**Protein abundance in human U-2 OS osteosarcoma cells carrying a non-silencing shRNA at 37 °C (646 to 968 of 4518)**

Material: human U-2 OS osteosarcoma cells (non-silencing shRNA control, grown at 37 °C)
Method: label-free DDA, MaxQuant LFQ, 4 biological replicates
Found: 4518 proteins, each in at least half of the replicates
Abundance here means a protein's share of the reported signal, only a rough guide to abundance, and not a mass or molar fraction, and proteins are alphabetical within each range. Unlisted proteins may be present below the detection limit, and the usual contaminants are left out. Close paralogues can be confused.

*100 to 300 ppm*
ABCE1 (ATP-binding cassette sub-family E member 1) [P61221]; ABCF1 (ATP-binding cassette sub-family F member 1) [Q8NE71]; ABLIM1 (Actin-binding LIM protein 1) [O14639]; ACAA2 (3-ketoacyl-CoA thiolase, mitochondrial) [P42765]; ACACA (Acetyl-CoA carboxylase 1) [Q13085]; ACTR2 (Actin-related protein 2) [P61160]; ADAR (Double-stranded RNA-specific adenosine deaminase) [P55265]; AIMP1 (Aminoacyl tRNA synthase complex-interacting multifunctional protein 1) [Q12904]; AIMP2 (Aminoacyl tRNA synthase complex-interacting multifunctional protein 2) [Q13155].
ALDH1B1 (Aldehyde dehydrogenase X, mitochondrial) [P30837]; ALDH2 (Aldehyde dehydrogenase, mitochondrial) [P05091]; ALDOC (Fructose-bisphosphate aldolase C) [P09972]; ANP32B (Acidic leucine-rich nuclear phosphoprotein 32 family member B) [Q92688]; ANXA3 (Annexin A3) [P12429]; AP1B1 (AP-1 complex subunit beta-1) [Q10567]; AP1G1 (AP-1 complex subunit gamma-1) [O43747]; API5 (Apoptosis inhibitor 5) [Q9BZZ5]; ARHGAP1 (Rho GTPase-activating protein 1) [Q07960].
ARL3 (ADP-ribosylation factor-like protein 3) [P36405]; ARPC3 (Actin-related protein 2/3 complex subunit 3) [O15145]; ARPC4 (Actin-related protein 2/3 complex subunit 4) [P59998]; ASPH (Aspartyl/asparaginyl beta-hydroxylase) [Q12797]; ASS1 (Argininosuccinate synthase) [P00966]; ATAD2 (ATPase family AAA domain-containing protein 2) [Q6PL18]; ATL3 (Atlastin-3) [Q6DD88]; ATP1B3 (Sodium/potassium-transporting ATPase subunit beta-3) [P54709]; ATP2A2 (Sarcoplasmic/endoplasmic reticulum calcium ATPase 2) [P16615].
ATP5PD (ATP synthase peripheral stalk subunit d, mitochondrial) [O75947]; ATP6V1B2 (V-type proton ATPase subunit B, brain isoform) [P21281]; B3GAT3 (Galactosylgalactosylxylosylprotein 3-beta-glucuronosyltransferase 3) [O94766]; BAG2 (BAG family molecular chaperone regulator 2) [O95816]; BCLAF1 (Bcl-2-associated transcription factor 1) [Q9NYF8]; BLVRA (Biliverdin reductase A) [P53004]; BRIX1 (Ribosome biogenesis protein BRX1 homolog) [Q8TDN6]; BTF3 (Transcription factor BTF3) [P20290]; BUB3 (Mitotic checkpoint protein BUB3) [O43684].
BZW1 (eIF5-mimic protein 2) [Q7L1Q6]; CALB2 (Calretinin) [P22676]; CAPN2 (Calpain-2 catalytic subunit) [P17655]; CAPRIN1 (Caprin-1) [Q14444]; CARHSP1 (Calcium-regulated heat-stable protein 1) [Q9Y2V2]; CARS1 (Cysteine--tRNA ligase, cytoplasmic) [P49589]; CBX3 (Chromobox protein homolog 3) [Q13185]; CDC37 (Hsp90 co-chaperone Cdc37) [Q16543]; CDC5L (Cell division cycle 5-like protein) [Q99459].
CDK1 (Cyclin-dependent kinase 1) [P06493]; CHMP4B (Charged multivesicular body protein 4b) [Q9H444]; CHORDC1 (Cysteine and histidine-rich domain-containing protein 1) [Q9UHD1]; CKAP5 (Cytoskeleton-associated protein 5) [Q14008]; CLTA (Clathrin light chain A) [P09496]; CMPK1 (UMP-CMP kinase) [P30085]; CNN2 (Calponin-2) [Q99439]; CNP (2',3'-cyclic-nucleotide 3'-phosphodiesterase) [P09543]; COMT (Catechol O-methyltransferase) [P21964].
COPE (Coatomer subunit epsilon) [O14579]; COX6C (Cytochrome c oxidase subunit 6C) [P09669]; CPOX (Oxygen-dependent coproporphyrinogen-III oxidase, mitochondrial) [P36551]; CPSF6 (Cleavage and polyadenylation specificity factor subunit 6) [Q16630]; CRKL (Crk-like protein) [P46109]; CRTAP (Cartilage-associated protein) [O75718]; CRYZ (Quinone oxidoreductase) [Q08257]; CSNK2A1 (Casein kinase II subunit alpha) [P68400]; CSTB (Cystatin-B) [P04080].
CTSA (Lysosomal protective protein) [P10619]; CTSD (Cathepsin D) [P07339]; CTSZ (Cathepsin Z) [Q9UBR2]; CUL4B (Cullin-4B) [Q13620]; CYB5B (Cytochrome b5 type B) [O43169]; CYC1 (Cytochrome c1, heme protein, mitochondrial) [P08574]; CYRIB (CYFIP-related Rac1 interactor B) [Q9NUQ9]; DDX18 (ATP-dependent RNA helicase DDX18) [Q9NVP1]; DDX19A/DDX19B (ATP-dependent RNA helicase DDX19A) [Q9NUU7].
DDX6 (Probable ATP-dependent RNA helicase DDX6) [P26196]; DNAJA2 (DnaJ homolog subfamily A member 2) [O60884]; DNAJB1 (DnaJ homolog subfamily B member 1) [P25685]; DNAJB11 (DnaJ homolog subfamily B member 11) [Q9UBS4]; DNAJC8 (DnaJ homolog subfamily C member 8) [O75937]; DPP3 (Dipeptidyl peptidase 3) [Q9NY33]; DST (Dystonin) [Q03001]; DSTN (Destrin) [P60981]; DUT (Deoxyuridine 5'-triphosphate nucleotidohydrolase, mitochondrial) [P33316].
ECHS1 (Enoyl-CoA hydratase, mitochondrial) [P30084]; ECI1 (Enoyl-CoA delta isomerase 1, mitochondrial) [P42126]; ECPAS (Proteasome adapter and scaffold protein ECM29) [Q5VYK3]; EIF1/EIF1B (Eukaryotic translation initiation factor 1) [P41567]; EIF2A (Eukaryotic translation initiation factor 2A) [Q9BY44]; EIF2S2 (Eukaryotic translation initiation factor 2 subunit 2) [P20042]; EIF3G (Eukaryotic translation initiation factor 3 subunit G) [O75821]; EIF3H (Eukaryotic translation initiation factor 3 subunit H) [O15372]; EIF3I (Eukaryotic translation initiation factor 3 subunit I) [Q13347].
EIF3M (Eukaryotic translation initiation factor 3 subunit M) [Q7L2H7]; EIF4E (Eukaryotic translation initiation factor 4E) [P06730]; EIF4G2 (Eukaryotic translation initiation factor 4 gamma 2) [P78344]; EIF6 (Eukaryotic translation initiation factor 6) [P56537]; ELOB (Elongin-B) [Q15370]; ELOC (Elongin-C) [Q15369]; EPHX1 (Epoxide hydrolase 1) [P07099]; ERH (Enhancer of rudimentary homolog) [P84090]; ETF1 (Eukaryotic peptide chain release factor subunit 1) [P62495].
ETFB (Electron transfer flavoprotein subunit beta) [P38117]; FAF2 (FAS-associated factor 2) [Q96CS3]; FARSA (Phenylalanine--tRNA ligase alpha subunit) [Q9Y285]; FARSB (Phenylalanine--tRNA ligase beta subunit) [Q9NSD9]; FLOT1 (Flotillin-1) [O75955]; FTSJ3 (pre-rRNA 2'-O-ribose RNA methyltransferase FTSJ3) [Q8IY81]; FXR1 (RNA-binding protein FXR1) [P51114]; GBE1 (1,4-alpha-glucan-branching enzyme) [Q04446]; GDI1 (Rab GDP dissociation inhibitor alpha) [P31150].
GFUS (GDP-L-fucose synthase) [Q13630]; GLB1 (Beta-galactosidase) [P16278]; GLRX (Glutaredoxin-1) [P35754]; GLRX3 (Glutaredoxin-3) [O76003]; GOLGB1 (Golgin subfamily B member 1) [Q14789]; GPC1 (Glypican-1) [P35052]; GRHPR (Glyoxylate reductase/hydroxypyruvate reductase) [Q9UBQ7]; GSPT1 (Eukaryotic peptide chain release factor GTP-binding subunit ERF3A) [P15170]; GUSB (Beta-glucuronidase) [P08236].
H1-10 (Histone H1.10) [Q92522]; HACD3 (Very-long-chain (3R)-3-hydroxyacyl-CoA dehydratase 3) [Q9P035]; HDAC2 (Histone deacetylase 2) [Q92769]; HEATR1 (HEAT repeat-containing protein 1) [Q9H583]; HEXA (Beta-hexosaminidase subunit alpha) [P06865]; HEXB (Beta-hexosaminidase subunit beta) [P07686]; HLA-B (HLA class I histocompatibility antigen, B alpha chain) [P01889]; HMGB2 (High mobility group protein B2) [P26583]; HNRNPUL1 (Heterogeneous nuclear ribonucleoprotein U-like protein 1) [Q9BUJ2].
HNRNPUL2 (Heterogeneous nuclear ribonucleoprotein U-like protein 2) [Q1KMD3]; HP1BP3 (Heterochromatin protein 1-binding protein 3) [Q5SSJ5]; HSD17B11 (Estradiol 17-beta-dehydrogenase 11) [Q8NBQ5]; HUWE1 (E3 ubiquitin-protein ligase HUWE1) [Q7Z6Z7]; IDH3A (Isocitrate dehydrogenase [NAD] subunit alpha, mitochondrial) [P50213]; IGF2BP2 (Insulin-like growth factor 2 mRNA-binding protein 2) [Q9Y6M1]; IGF2R (Cation-independent mannose-6-phosphate receptor) [P11717]; ITGA3 (Integrin alpha-3) [P26006]; ITGAV (Integrin alpha-V) [P06756].
JPT1 (Jupiter microtubule associated homolog 1) [Q9UK76]; LAMP2 (Lysosome-associated membrane glycoprotein 2) [P13473]; LAP3 (Cytosol aminopeptidase) [P28838]; LONP1 (Lon protease homolog, mitochondrial) [P36776]; LRPAP1 (Alpha-2-macroglobulin receptor-associated protein) [P30533]; MANF (Mesencephalic astrocyte-derived neurotrophic factor) [P55145]; MAP1B (Microtubule-associated protein 1B) [P46821]; MAT2A (S-adenosylmethionine synthase isoform type-2) [P31153]; MDC1 (Mediator of DNA damage checkpoint protein 1) [Q14676].
MKI67 (Proliferation marker protein Ki-67) [P46013]; MLEC (Malectin) [Q14165]; MRC2 (C-type mannose receptor 2) [Q9UBG0]; MTAP (S-methyl-5'-thioadenosine phosphorylase) [Q13126]; MTCH2 (Mitochondrial carrier homolog 2) [Q9Y6C9]; MTREX (Exosome RNA helicase MTR4) [P42285]; MYBBP1A (Myb-binding protein 1A) [Q9BQG0]; MYDGF (Myeloid-derived growth factor) [Q969H8]; MYH14 (Myosin-14) [Q7Z406].
NAT10 (RNA cytidine acetyltransferase) [Q9H0A0]; NCAM1 (Neural cell adhesion molecule 1) [P13591]; NCAPD2 (Condensin complex subunit 1) [Q15021]; NCKAP1 (Nck-associated protein 1) [Q9Y2A7]; NDUFA9 (NADH dehydrogenase [ubiquinone] 1 alpha subcomplex subunit 9, mitochondrial) [Q16795]; NDUFS1 (NADH-ubiquinone oxidoreductase 75 kDa subunit, mitochondrial) [P28331]; NDUFS3 (NADH dehydrogenase [ubiquinone] iron-sulfur protein 3, mitochondrial) [O75489]; NMT1 (Glycylpeptide N-tetradecanoyltransferase 1) [P30419]; NOLC1 (Nucleolar and coiled-body phosphoprotein 1) [Q14978].
NOMO1/NOMO2/NOMO3 (BOS complex subunit NOMO1) [Q15155]; NOP2 (28S rRNA (cytosine(4447)-C(5))-methyltransferase) [P46087]; NPLOC4 (Nuclear protein localization protein 4 homolog) [Q8TAT6]; NRDC (Nardilysin) [O43847]; NSFL1C (NSFL1 cofactor p47) [Q9UNZ2]; NUCB2 (Nucleobindin-2) [P80303]; NUDT21 (Cleavage and polyadenylation specificity factor subunit 5) [O43809]; NUDT5 (ADP-sugar pyrophosphatase) [Q9UKK9]; NUP93 (Nuclear pore complex protein Nup93) [Q8N1F7].
NUTF2 (Nuclear transport factor 2) [P61970]; OGDH (2-oxoglutarate dehydrogenase complex component E1) [Q02218]; OPA1 (Dynamin-like GTPase OPA1, mitochondrial) [O60313]; OTUB1 (Ubiquitin thioesterase OTUB1) [Q96FW1]; P4HA2 (Prolyl 4-hydroxylase subunit alpha-2) [O15460]; PAFAH1B3 (Platelet-activating factor acetylhydrolase IB subunit alpha1) [Q15102]; PAK2 (Serine/threonine-protein kinase PAK 2) [Q13177]; PALLD (Palladin) [Q8WX93]; PCBP2 (Poly(rC)-binding protein 2) [Q15366].
PCK2 (Phosphoenolpyruvate carboxykinase [GTP], mitochondrial) [Q16822]; PCMT1 (Protein-L-isoaspartate(D-aspartate) O-methyltransferase) [P22061]; PDAP1 (28 kDa heat- and acid-stable phosphoprotein) [Q13442]; PDCD11 (Protein RRP5 homolog) [Q14690]; PDHB (Pyruvate dehydrogenase E1 component subunit beta, mitochondrial) [P11177]; PDLIM7 (PDZ and LIM domain protein 7) [Q9NR12]; PDP1 ([Pyruvate dehydrogenase [acetyl-transferring]]-phosphatase 1, mitochondrial) [Q9P0J1]; PDS5A (Sister chromatid cohesion protein PDS5 homolog A) [Q29RF7]; PDXK (Pyridoxal kinase) [O00764].
PEA15 (Astrocytic phosphoprotein PEA-15) [Q15121]; PES1 (Pescadillo homolog) [O00541]; PFAS (Phosphoribosylformylglycinamidine synthase) [O15067]; PFDN5 (Prefoldin subunit 5) [Q99471]; PFKL (ATP-dependent 6-phosphofructokinase, liver type) [P17858]; PFKM (ATP-dependent 6-phosphofructokinase, muscle type) [P08237]; PFN2 (Profilin-2) [P35080]; PGM1 (Phosphoglucomutase-1) [P36871]; PGM2 (Phosphopentomutase) [Q96G03].
PLAA (Phospholipase A-2-activating protein) [Q9Y263]; PLIN2 (Perilipin-2) [Q99541]; PLOD3 (Multifunctional procollagen lysine hydroxylase and glycosyltransferase LH3) [O60568]; PLXNA1 (Plexin-A1) [Q9UIW2]; PLXNB2 (Plexin-B2) [O15031]; PNPT1 (Polyribonucleotide nucleotidyltransferase 1, mitochondrial) [Q8TCS8]; PON2 (Serum paraoxonase/arylesterase 2) [Q15165]; POR (NADPH--cytochrome P450 reductase) [P16435]; PPM1G (Protein phosphatase 1G) [O15355].
PPP2R2A (Serine/threonine-protein phosphatase 2A 55 kDa regulatory subunit B alpha isoform) [P63151]; PPP3CA (Protein phosphatase 3 catalytic subunit alpha) [Q08209]; PPT1 (Palmitoyl-protein thioesterase 1) [P50897]; PRKAR2A (cAMP-dependent protein kinase type II-alpha regulatory subunit) [P13861]; PRPF19 (Pre-mRNA-processing factor 19) [Q9UMS4]; PSIP1 (PC4 and SFRS1-interacting protein) [O75475]; PSMB2 (Proteasome subunit beta type-2) [P49721]; PSMB3 (Proteasome subunit beta type-3) [P49720]; PSMB5 (Proteasome subunit beta type-5) [P28074].
PSMB7 (Proteasome subunit beta type-7) [Q99436]; PSMC1 (26S proteasome regulatory subunit 4) [P62191]; PSMC2 (26S proteasome regulatory subunit 7) [P35998]; PSMC6 (26S proteasome regulatory subunit 10B) [P62333]; PSMD12 (26S proteasome non-ATPase regulatory subunit 12) [O00232]; PSMD13 (26S proteasome non-ATPase regulatory subunit 13) [Q9UNM6]; PSMD7 (26S proteasome non-ATPase regulatory subunit 7) [P51665]; PSMD8 (26S proteasome non-ATPase regulatory subunit 8) [P48556]; PSME3 (Proteasome activator complex subunit 3) [P61289].
PTMA (Prothymosin alpha) [P06454]; PTMS (Parathymosin) [P20962]; PTPN11 (Tyrosine-protein phosphatase non-receptor type 11) [Q06124]; PUF60 (Poly(U)-binding-splicing factor PUF60) [Q9UHX1]; PXDN (Peroxidasin homolog) [Q92626]; PYGL (Glycogen phosphorylase, liver form) [P06737]; RAB14 (Ras-related protein Rab-14) [P61106]; RAB1A (Ras-related protein Rab-1A) [P62820]; RAB2A (Ras-related protein Rab-2A) [P61019].
RAB5C (Ras-related protein Rab-5C) [P51148]; RAB6A (Ras-related protein Rab-6A) [P20340]; RAD50 (DNA repair protein RAD50) [Q92878]; RANGAP1 (Ran GTPase-activating protein 1) [P46060]; RBM14 (RNA-binding protein 14) [Q96PK6]; RBM8A (RNA-binding protein 8A) [Q9Y5S9]; RBP1 (Retinol-binding protein 1) [P09455]; RCC1 (Regulator of chromosome condensation) [P18754]; RCN2 (Reticulocalbin-2) [Q14257].
REXO2 (Oligoribonuclease, mitochondrial) [Q9Y3B8]; RPA1 (Replication protein A 70 kDa DNA-binding subunit) [P27694]; RPL22 (Large ribosomal subunit protein eL22) [P35268]; RPL22L1 (Ribosomal protein eL22-like) [Q6P5R6]; RPL32 (Large ribosomal subunit protein eL32) [P62910]; RPL37A (Large ribosomal subunit protein eL43) [P61513]; RPL38 (Large ribosomal subunit protein eL38) [P63173]; RPS15 (Small ribosomal subunit protein uS19) [P62841]; RPS28 (Small ribosomal subunit protein eS28) [P62857].
S100A10 (Protein S100-A10) [P60903]; S100A2 (Protein S100-A2) [P29034]; SAFB (Scaffold attachment factor B1) [Q15424]; SARS1 (Serine--tRNA ligase, cytoplasmic) [P49591]; SCRN1 (Secernin-1) [Q12765]; SDHA (Succinate dehydrogenase [ubiquinone] flavoprotein subunit, mitochondrial) [P31040]; SEC23A (Protein transport protein Sec23A) [Q15436]; SEC61A1 (Protein transport protein Sec61 subunit alpha isoform 1) [P61619]; SEPTIN11 (Septin-11) [Q9NVA2].
SERPINB1 (Leukocyte elastase inhibitor) [P30740]; SGPL1 (Sphingosine-1-phosphate lyase 1) [O95470]; SH3BGRL (Adapter SH3BGRL) [O75368]; SH3BGRL3 (SH3 domain-binding glutamic acid-rich-like protein 3) [Q9H299]; SLC25A24 (Mitochondrial adenyl nucleotide antiporter SLC25A24) [Q6NUK1]; SMARCA5 (SWI/SNF-related matrix-associated actin-dependent regulator of chromatin subfamily A member 5) [O60264]; SMARCC1 (SWI/SNF complex subunit SMARCC1) [Q92922]; SNRNP40 (U5 small nuclear ribonucleoprotein 40 kDa protein) [Q96DI7]; SNRPA (U1 small nuclear ribonucleoprotein A) [P09012].
SNRPD2 (Small nuclear ribonucleoprotein Sm D2) [P62316]; SON (Protein SON) [P18583]; SPR (Sepiapterin reductase) [P35270]; SRI (Sorcin) [P30626]; SRRM2 (Serine/arginine repetitive matrix protein 2) [Q9UQ35]; SRRT (Serrate RNA effector molecule homolog) [Q9BXP5]; SRSF6 (Serine/arginine-rich splicing factor 6) [Q13247]; SRSF7 (Serine/arginine-rich splicing factor 7) [Q16629]; SSBP1 (Single-stranded DNA-binding protein, mitochondrial) [Q04837].
SSR1 (Translocon-associated protein subunit alpha) [P43307]; SSRP1 (FACT complex subunit SSRP1) [Q08945]; STAT3 (Signal transducer and activator of transcription 3) [P40763]; STOML2 (Stomatin-like protein 2, mitochondrial) [Q9UJZ1]; SUCLG2 (Succinate--CoA ligase [GDP-forming] subunit beta, mitochondrial) [Q96I99]; SUGT1 (Protein SGT1 homolog) [Q9Y2Z0]; TARDBP (TAR DNA-binding protein 43) [Q13148]; TCOF1 (Treacle protein) [Q13428]; TECR (Very-long-chain enoyl-CoA reductase) [Q9NZ01].
TFAM (Transcription factor A, mitochondrial) [Q00059]; THRAP3 (Thyroid hormone receptor-associated protein 3) [Q9Y2W1]; TMED9 (Transmembrane emp24 domain-containing protein 9) [Q9BVK6]; TMEM43 (Transmembrane protein 43) [Q9BTV4]; TMPO (Lamina-associated polypeptide 2, isoform alpha) [P42166]; TOM1 (Target of Myb1 membrane trafficking protein) [O60784]; TOMM70 (Mitochondrial import receptor subunit TOM70) [O94826]; TOP1 (DNA topoisomerase 1) [P11387]; TOP2B (DNA topoisomerase 2-beta) [Q02880].
TPM4 (Tropomyosin alpha-4 chain) [P67936]; TPP1 (Tripeptidyl-peptidase 1) [O14773]; TRA2B (Transformer-2 protein homolog beta) [P62995]; TTLL12 (Tubulin--tyrosine ligase-like protein 12) [Q14166]; TUBA3E (Tubulin alpha-3E chain) [Q6PEY2]; TUBB3 (Tubulin beta-3 chain) [Q13509]; TUBB6 (Tubulin beta-6 chain) [Q9BUF5]; TXLNA (Alpha-taxilin) [P40222]; TXNRD1 (Thioredoxin reductase 1, cytoplasmic) [Q16881].
U2AF2 (Splicing factor U2AF 65 kDa subunit) [P26368]; UBA2 (SUMO-activating enzyme subunit 2) [Q9UBT2]; UBE2I (SUMO-conjugating enzyme UBC9) [P63279]; UBE2K (Ubiquitin-conjugating enzyme E2 K) [P61086]; UBE2V2 (Ubiquitin-conjugating enzyme E2 variant 2) [Q15819]; UBR4 (E3 ubiquitin-protein ligase UBR4) [Q5T4S7]; UFM1 (Ubiquitin-fold modifier 1) [P61960]; UPF1 (Regulator of nonsense transcripts 1) [Q92900]; UQCRFS1/UQCRFS1P1 (Cytochrome b-c1 complex subunit Rieske, mitochondrial) [P47985].
UROD (Uroporphyrinogen decarboxylase) [P06132]; UTS2 (Urotensin-2) [O95399]; VBP1 (Prefoldin subunit 3) [P61758]; VPS26A (Vacuolar protein sorting-associated protein 26A) [O75436]; XPO5 (Exportin-5) [Q9HAV4]; YBX3 (Y-box-binding protein 3) [P16989]; YWHAH (14-3-3 protein eta) [Q04917]; ZMPSTE24 (CAAX prenyl protease 1 homolog) [O75844].